# Trypanosoma cruzi mannose-1-phosphate guanylyltransferase (Tc00.1047053510947.10) [Q4CU94]

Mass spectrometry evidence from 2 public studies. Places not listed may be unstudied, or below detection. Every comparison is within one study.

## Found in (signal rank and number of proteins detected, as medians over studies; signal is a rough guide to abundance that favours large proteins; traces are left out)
* cultured cells | no. 640 of 1900 (1 study)
* epimastigotes | no. 2600 of 7500 (1 study)
* trypomastigotes | no. 2200 of 3400 (1 study)